**BUD13 Pre-mRNA-splicing factor CWC26, Saccharomyces cerevisiae [P46947]**

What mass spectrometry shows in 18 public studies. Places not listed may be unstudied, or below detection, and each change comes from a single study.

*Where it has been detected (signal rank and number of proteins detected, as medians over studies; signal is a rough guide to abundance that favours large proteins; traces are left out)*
  cultured cells; no. 2000 of 4100 (12 studies, middle half 1500 to 2300)

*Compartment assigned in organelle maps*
  nucleus; yeast cells

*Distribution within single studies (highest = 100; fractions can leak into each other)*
  fractions of cultured cells: 30 kDa filter retentate 100, 50 kDa filter retentate 56, 100 kDa filter retentate 35

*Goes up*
  haploid Saccharomyces cerevisiae cells grown in SCD medium | prior heat shock vs no heat shock, 1 h glucose starvation | 1.5× (n=4)

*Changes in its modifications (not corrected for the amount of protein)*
  S140 phosphorylation (P46947): W303 Saccharomyces cerevisiae cells synchronized in G1 with alpha factor and released | nocodazole mitotic arrest (90 min) vs early S-phase (30 min) after release from G1 | 2.6× higher (n=3)
  S58 and/or S60 phosphorylation (P46947): Saccharomyces cerevisiae cells grown in SD medium | heat shock vs exponential growth, both untreated | quantified only in exponential untreated (n=3)